Mytilus galloprovincialis MGAL_10B026929 (40S ribosomal protein S27)

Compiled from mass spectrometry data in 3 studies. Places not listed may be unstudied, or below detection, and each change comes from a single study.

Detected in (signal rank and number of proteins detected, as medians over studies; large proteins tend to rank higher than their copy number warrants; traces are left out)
• hemocytes — rank 520 of 1100 (1 study)
• gill — rank 1100 of 3600 (1 study)
• oocytes — rank 1000 of 2700 (1 study)